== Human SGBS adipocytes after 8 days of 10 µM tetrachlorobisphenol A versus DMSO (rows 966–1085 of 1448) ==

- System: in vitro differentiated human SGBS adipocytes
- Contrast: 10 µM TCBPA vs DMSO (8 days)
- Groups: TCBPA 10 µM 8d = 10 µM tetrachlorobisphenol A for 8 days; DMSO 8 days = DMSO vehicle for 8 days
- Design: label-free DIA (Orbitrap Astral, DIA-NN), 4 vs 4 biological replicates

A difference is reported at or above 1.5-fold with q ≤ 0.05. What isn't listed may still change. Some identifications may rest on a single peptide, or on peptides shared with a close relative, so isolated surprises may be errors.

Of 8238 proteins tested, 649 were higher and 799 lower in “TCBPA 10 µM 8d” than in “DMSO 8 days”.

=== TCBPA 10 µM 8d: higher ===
{"Gene": "TNFRSF12A", "Protein name": "Tumor necrosis factor receptor superfamily member 12A", "Fold change": "1.6x", "Replicates agreeing": "4/4"}
{"Gene": "CYP51A1", "Protein name": "Lanosterol 14-alpha demethylase", "Fold change": "1.6x", "Replicates agreeing": "4/4"}
{"Gene": "TMED5", "Protein name": "Transmembrane emp24 domain-containing protein 5", "Fold change": "1.6x", "Replicates agreeing": "4/4"}
{"Gene": "TMEM184B", "Protein name": "Transmembrane protein 184B", "Fold change": "1.6x", "Replicates agreeing": "4/4"}
{"Gene": "CPT1B", "Protein name": "Carnitine O-palmitoyltransferase 1, muscle isoform", "Fold change": "1.6x", "Replicates agreeing": "4/4"}
{"Gene": "SLC35B3", "Protein name": "Adenosine 3'-phospho 5'-phosphosulfate transporter 2", "Fold change": "1.6x", "Replicates agreeing": "4/4"}
{"Gene": "HTD2", "Protein name": "Hydroxyacyl-thioester dehydratase type 2, mitochondrial", "Fold change": "1.6x", "Replicates agreeing": "4/4"}
{"Gene": "C9orf72", "Protein name": "Guanine nucleotide exchange factor C9orf72", "Fold change": "1.6x", "Replicates agreeing": "4/4"}
{"Gene": "IFT27", "Protein name": "Intraflagellar transport protein 27 homolog", "Fold change": "1.6x", "Replicates agreeing": "4/4"}
{"Gene": "EMILIN2", "Protein name": "EMILIN-2", "Fold change": "1.6x", "Replicates agreeing": "4/4"}
{"Gene": "EXTL2", "Protein name": "Exostosin-like 2", "Fold change": "1.6x", "Replicates agreeing": "4/4"}
{"Gene": "AP3S2", "Protein name": "AP-3 complex subunit sigma-2", "Fold change": "1.6x", "Replicates agreeing": "4/4"}
{"Gene": "CBS", "Protein name": "Cystathionine beta-synthase", "Fold change": "1.6x", "Replicates agreeing": "4/4"}
{"Gene": "SRPRA", "Protein name": "Signal recognition particle receptor subunit alpha", "Fold change": "1.6x", "Replicates agreeing": "4/4"}
{"Gene": "PRMT3", "Protein name": "Protein arginine N-methyltransferase 3", "Fold change": "1.6x", "Replicates agreeing": "4/4"}
{"Gene": "QSOX2", "Protein name": "Sulfhydryl oxidase 2", "Fold change": "1.6x", "Replicates agreeing": "4/4"}
{"Gene": "DPAGT1", "Protein name": "UDP-N-acetylglucosamine--dolichyl-phosphate N-acetylglucosaminephosphotransferase", "Fold change": "1.6x", "Replicates agreeing": "4/4"}
{"Gene": "SLC35F6", "Protein name": "Solute carrier family 35 member F6", "Fold change": "1.6x", "Replicates agreeing": "4/4"}
{"Gene": "TMA16", "Protein name": "Translation machinery-associated protein 16", "Fold change": "1.6x", "Replicates agreeing": "4/4"}
{"Gene": "PALMD", "Protein name": "Palmdelphin", "Fold change": "1.6x", "Replicates agreeing": "4/4"}
{"Gene": "SLC2A3", "Protein name": "Solute carrier family 2, facilitated glucose transporter member 3", "Fold change": "1.6x", "Replicates agreeing": "4/4"}
{"Gene": "GLMP", "Protein name": "Glycosylated lysosomal membrane protein", "Fold change": "1.6x", "Replicates agreeing": "4/4"}
{"Gene": "ALDH3A2", "Protein name": "Aldehyde dehydrogenase family 3 member A2", "Fold change": "1.6x", "Replicates agreeing": "4/4"}
{"Gene": "SLC35C1", "Protein name": "GDP-fucose transporter 1", "Fold change": "1.6x", "Replicates agreeing": "4/4"}
{"Gene": "PTGES", "Protein name": "Prostaglandin E synthase", "Fold change": "1.6x", "Replicates agreeing": "4/4"}
{"Gene": "IL10RB", "Protein name": "Interleukin-10 receptor subunit beta", "Fold change": "1.6x", "Replicates agreeing": "4/4"}
{"Gene": "SERINC5", "Protein name": "Serine incorporator 5", "Fold change": "1.6x", "Replicates agreeing": "4/4"}
{"Gene": "DKK1", "Protein name": "Dickkopf-related protein 1", "Fold change": "1.6x", "Replicates agreeing": "4/4"}
{"Gene": "LARP6", "Protein name": "La-related protein 6", "Fold change": "1.6x", "Replicates agreeing": "4/4"}
{"Gene": "S100A11", "Protein name": "Protein S100-A11", "Fold change": "1.6x", "Replicates agreeing": "4/4"}
{"Gene": "DAD1", "Protein name": "Dolichyl-diphosphooligosaccharide--protein glycosyltransferase subunit DAD1", "Fold change": "1.6x", "Replicates agreeing": "4/4"}
{"Gene": "KATNA1", "Protein name": "Katanin p60 ATPase-containing subunit A1", "Fold change": "1.6x", "Replicates agreeing": "4/4"}
{"Gene": "MARVELD1", "Protein name": "MARVEL domain-containing protein 1", "Fold change": "1.6x", "Replicates agreeing": "4/4"}
{"Gene": "ADAM12", "Protein name": "Disintegrin and metalloproteinase domain-containing protein 12", "Fold change": "1.6x", "Replicates agreeing": "4/4"}
{"Gene": "CDK5RAP3", "Protein name": "CDK5 regulatory subunit-associated protein 3", "Fold change": "1.6x", "Replicates agreeing": "4/4"}
{"Gene": "GORAB", "Protein name": "RAB6-interacting golgin", "Fold change": "1.6x", "Replicates agreeing": "4/4"}
{"Gene": "TMEM160", "Protein name": "Transmembrane protein 160", "Fold change": "1.6x", "Replicates agreeing": "4/4"}
{"Gene": "DTNBP1", "Protein name": "Dysbindin", "Fold change": "1.6x", "Replicates agreeing": "4/4"}
{"Gene": "LIAS", "Protein name": "Lipoyl synthase, mitochondrial", "Fold change": "1.6x", "Replicates agreeing": "4/4"}
{"Gene": "SFXN2", "Protein name": "Sideroflexin-2", "Fold change": "1.6x", "Replicates agreeing": "4/4"}
{"Gene": "RDH10", "Protein name": "Retinol dehydrogenase 10", "Fold change": "1.6x", "Replicates agreeing": "4/4"}
{"Gene": "RP9", "Protein name": "Retinitis pigmentosa 9 protein", "Fold change": "1.6x", "Replicates agreeing": "4/4"}
{"Gene": "SDHAF1", "Protein name": "Succinate dehydrogenase assembly factor 1, mitochondrial", "Fold change": "1.6x", "Replicates agreeing": "4/4"}
{"Gene": "C18orf32", "Protein name": "UPF0729 protein C18orf32", "Fold change": "1.6x", "Replicates agreeing": "4/4"}
{"Gene": "NMI", "Protein name": "N-myc-interactor", "Fold change": "1.6x", "Replicates agreeing": "4/4"}
{"Gene": "TIMM10", "Protein name": "Mitochondrial import inner membrane translocase subunit Tim10", "Fold change": "1.6x", "Replicates agreeing": "4/4"}
{"Gene": "SEC63", "Protein name": "Translocation protein SEC63 homolog", "Fold change": "1.6x", "Replicates agreeing": "4/4"}
{"Gene": "ANP32B", "Protein name": "Acidic leucine-rich nuclear phosphoprotein 32 family member B", "Fold change": "1.6x", "Replicates agreeing": "4/4"}
{"Gene": "RTL8C", "Protein name": "Retrotransposon Gag-like protein 8C", "Fold change": "1.6x", "Replicates agreeing": "4/4"}
{"Gene": "ORMDL2", "Protein name": "ORM1-like protein 2", "Fold change": "1.6x", "Replicates agreeing": "4/4"}
{"Gene": "WDR36", "Protein name": "WD repeat-containing protein 36", "Fold change": "1.6x", "Replicates agreeing": "4/4"}
{"Gene": "TIMM44", "Protein name": "Mitochondrial import inner membrane translocase subunit TIM44", "Fold change": "1.6x", "Replicates agreeing": "4/4"}
{"Gene": "PAM16", "Protein name": "Mitochondrial import inner membrane translocase subunit TIM16", "Fold change": "1.6x", "Replicates agreeing": "4/4"}
{"Gene": "WDR25", "Protein name": "WD repeat-containing protein 25", "Fold change": "1.6x", "Replicates agreeing": "4/4"}
{"Gene": "MINDY3", "Protein name": "Ubiquitin carboxyl-terminal hydrolase MINDY-3", "Fold change": "1.6x", "Replicates agreeing": "4/4"}
{"Gene": "DTX3L", "Protein name": "E3 ubiquitin-protein ligase DTX3L", "Fold change": "1.6x", "Replicates agreeing": "4/4"}
{"Gene": "AFAP1", "Protein name": "Actin filament-associated protein 1", "Fold change": "1.6x", "Replicates agreeing": "4/4"}
{"Gene": "SLC25A26", "Protein name": "Mitochondrial S-adenosylmethionine carrier protein", "Fold change": "1.6x", "Replicates agreeing": "4/4"}
{"Gene": "SLC30A9", "Protein name": "Proton-coupled zinc antiporter SLC30A9, mitochondrial", "Fold change": "1.6x", "Replicates agreeing": "4/4"}
{"Gene": "TLK1", "Protein name": "Serine/threonine-protein kinase tousled-like 1", "Fold change": "1.6x", "Replicates agreeing": "4/4"}

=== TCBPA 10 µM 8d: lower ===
{"Symbol": "EHBP1", "Name": "EH domain-binding protein 1", "Fold change": "1.8x", "Replicates agreeing": "4/4"}
{"Symbol": "ANKRD13A", "Name": "Ankyrin repeat domain-containing protein 13A", "Fold change": "1.8x", "Replicates agreeing": "4/4"}
{"Symbol": "PABIR1", "Name": "PPP2R1A-PPP2R2A-interacting phosphatase regulator 1", "Fold change": "1.7x", "Replicates agreeing": "4/4"}
{"Symbol": "SVBP", "Name": "Small vasohibin-binding protein", "Fold change": "1.7x", "Replicates agreeing": "4/4"}
{"Symbol": "AGTPBP1", "Name": "Cytosolic carboxypeptidase 1", "Fold change": "1.7x", "Replicates agreeing": "4/4"}
{"Symbol": "AGFG2", "Name": "Arf-GAP domain and FG repeat-containing protein 2", "Fold change": "1.7x", "Replicates agreeing": "4/4"}
{"Symbol": "FZD4", "Name": "Frizzled-4", "Fold change": "1.7x", "Replicates agreeing": "4/4"}
{"Symbol": "ADCY6", "Name": "Adenylate cyclase type 6", "Fold change": "1.7x", "Replicates agreeing": "4/4"}
{"Symbol": "ALKBH1", "Name": "Nucleic acid dioxygenase ALKBH1", "Fold change": "1.7x", "Replicates agreeing": "4/4"}
{"Symbol": "SPECC1", "Name": "Cytospin-B", "Fold change": "1.7x", "Replicates agreeing": "4/4"}
{"Symbol": "TRIM26", "Name": "Tripartite motif-containing protein 26", "Fold change": "1.7x", "Replicates agreeing": "4/4"}
{"Symbol": "SPOCK1", "Name": "Testican-1", "Fold change": "1.7x", "Replicates agreeing": "4/4"}
{"Symbol": "AMPH", "Name": "Amphiphysin", "Fold change": "1.7x", "Replicates agreeing": "4/4"}
{"Symbol": "ADRA2A", "Name": "Alpha-2A adrenergic receptor", "Fold change": "1.7x", "Replicates agreeing": "2/2"}
{"Symbol": "MYL12B/MYL12A", "Name": "Myosin regulatory light chain 12B", "Fold change": "1.7x", "Replicates agreeing": "4/4"}
{"Symbol": "MPZL1", "Name": "Myelin protein zero-like protein 1", "Fold change": "1.7x", "Replicates agreeing": "4/4"}
{"Symbol": "RETREG1", "Name": "Reticulophagy regulator 1", "Fold change": "1.7x", "Replicates agreeing": "4/4"}
{"Symbol": "PLEKHG2", "Name": "Pleckstrin homology domain-containing family G member 2", "Fold change": "1.7x", "Replicates agreeing": "4/4"}
{"Symbol": "ZKSCAN1", "Name": "Zinc finger protein with KRAB and SCAN domains 1", "Fold change": "1.7x", "Replicates agreeing": "4/4"}
{"Symbol": "ALG1", "Name": "Chitobiosyldiphosphodolichol beta-mannosyltransferase", "Fold change": "1.7x", "Replicates agreeing": "4/4"}
{"Symbol": "UBAP1", "Name": "Ubiquitin-associated protein 1", "Fold change": "1.7x", "Replicates agreeing": "4/4"}
{"Symbol": "TNK2", "Name": "Activated CDC42 kinase 1", "Fold change": "1.7x", "Replicates agreeing": "4/4"}
{"Symbol": "ALG6", "Name": "Dolichyl pyrophosphate Man9GlcNAc2 alpha-1,3-glucosyltransferase", "Fold change": "1.7x", "Replicates agreeing": "4/4"}
{"Symbol": "NUDT7", "Name": "Peroxisomal coenzyme A diphosphatase NUDT7", "Fold change": "1.7x", "Replicates agreeing": "4/4"}
{"Symbol": "PPP1R12B", "Name": "Protein phosphatase 1 regulatory subunit 12B", "Fold change": "1.7x", "Replicates agreeing": "4/4"}
{"Symbol": "TMCO4", "Name": "Transmembrane and coiled-coil domain-containing protein 4", "Fold change": "1.7x", "Replicates agreeing": "4/4"}
{"Symbol": "OCIAD2", "Name": "OCIA domain-containing protein 2", "Fold change": "1.7x", "Replicates agreeing": "4/4"}
{"Symbol": "TTF2", "Name": "Transcription termination factor 2", "Fold change": "1.7x", "Replicates agreeing": "4/4"}
{"Symbol": "TRABD", "Name": "TraB domain-containing protein", "Fold change": "1.7x", "Replicates agreeing": "4/4"}
{"Symbol": "TMT1A", "Name": "Thiol S-methyltransferase TMT1A", "Fold change": "1.7x", "Replicates agreeing": "4/4"}
{"Symbol": "STAT3", "Name": "Signal transducer and activator of transcription 3", "Fold change": "1.7x", "Replicates agreeing": "4/4"}
{"Symbol": "EPS8L2", "Name": "Epidermal growth factor receptor kinase substrate 8-like protein 2", "Fold change": "1.7x", "Replicates agreeing": "4/4"}
{"Symbol": "PALM2AKAP2", "Name": "PALM2-AKAP2 fusion protein", "Fold change": "1.7x", "Replicates agreeing": "4/4"}
{"Symbol": "TMEM218", "Name": "Transmembrane protein 218", "Fold change": "1.7x", "Replicates agreeing": "4/4"}
{"Symbol": "CALM1/CALM2/CALM3", "Name": "Calmodulin-1", "Fold change": "1.7x", "Replicates agreeing": "4/4"}
{"Symbol": "DNASE1L1", "Name": "Deoxyribonuclease-1-like 1", "Fold change": "1.7x", "Replicates agreeing": "4/4"}
{"Symbol": "PRXL2B", "Name": "Prostamide/prostaglandin F synthase", "Fold change": "1.7x", "Replicates agreeing": "4/4"}
{"Symbol": "JMJD8", "Name": "JmjC domain-containing protein 8", "Fold change": "1.7x", "Replicates agreeing": "4/4"}
{"Symbol": "MLF2", "Name": "Myeloid leukemia factor 2", "Fold change": "1.7x", "Replicates agreeing": "4/4"}
{"Symbol": "RALY", "Name": "RNA-binding protein Raly", "Fold change": "1.7x", "Replicates agreeing": "4/4"}
{"Symbol": "FAM171A1", "Name": "Protein FAM171A1", "Fold change": "1.7x", "Replicates agreeing": "4/4"}
{"Symbol": "C2orf76", "Name": "UPF0538 protein C2orf76", "Fold change": "1.7x", "Replicates agreeing": "4/4"}
{"Symbol": "MICALL1", "Name": "MICAL-like protein 1", "Fold change": "1.7x", "Replicates agreeing": "4/4"}
{"Symbol": "PHYHD1", "Name": "Phytanoyl-CoA dioxygenase domain-containing protein 1", "Fold change": "1.7x", "Replicates agreeing": "4/4"}
{"Symbol": "CDS2", "Name": "Phosphatidate cytidylyltransferase 2", "Fold change": "1.7x", "Replicates agreeing": "4/4"}
{"Symbol": "RAB11A", "Name": "Ras-related protein Rab-11A", "Fold change": "1.7x", "Replicates agreeing": "4/4"}
{"Symbol": "RBBP4", "Name": "Histone-binding protein RBBP4", "Fold change": "1.7x", "Replicates agreeing": "4/4"}
{"Symbol": "CHRDL1", "Name": "Chordin-like protein 1", "Fold change": "1.7x", "Replicates agreeing": "4/4"}
{"Symbol": "H1-4", "Name": "Histone H1.4", "Fold change": "1.7x", "Replicates agreeing": "4/4"}
{"Symbol": "UBA7", "Name": "Ubiquitin-like modifier-activating enzyme 7", "Fold change": "1.7x", "Replicates agreeing": "4/4"}
{"Symbol": "PRELID1", "Name": "PRELI domain-containing protein 1, mitochondrial", "Fold change": "1.7x", "Replicates agreeing": "4/4"}
{"Symbol": "CNBP", "Name": "CCHC-type zinc finger nucleic acid binding protein", "Fold change": "1.7x", "Replicates agreeing": "4/4"}
{"Symbol": "ADARB1", "Name": "Double-stranded RNA-specific editase 1", "Fold change": "1.7x", "Replicates agreeing": "4/4"}
{"Symbol": "ARHGAP20", "Name": "Rho GTPase-activating protein 20", "Fold change": "1.7x", "Replicates agreeing": "4/4"}
{"Symbol": "RHOQ", "Name": "Rho-related GTP-binding protein RhoQ", "Fold change": "1.7x", "Replicates agreeing": "4/4"}
{"Symbol": "PEX6", "Name": "Peroxisomal ATPase PEX6", "Fold change": "1.7x", "Replicates agreeing": "4/4"}
{"Symbol": "RUSC2", "Name": "AP-4 complex accessory subunit RUSC2", "Fold change": "1.7x", "Replicates agreeing": "4/4"}
{"Symbol": "STEAP2", "Name": "Metalloreductase STEAP2", "Fold change": "1.7x", "Replicates agreeing": "4/4"}
{"Symbol": "ATP1A1", "Name": "Sodium/potassium-transporting ATPase subunit alpha-1", "Fold change": "1.7x", "Replicates agreeing": "4/4"}
{"Symbol": "SLC26A6", "Name": "Solute carrier family 26 member 6", "Fold change": "1.7x", "Replicates agreeing": "4/4"}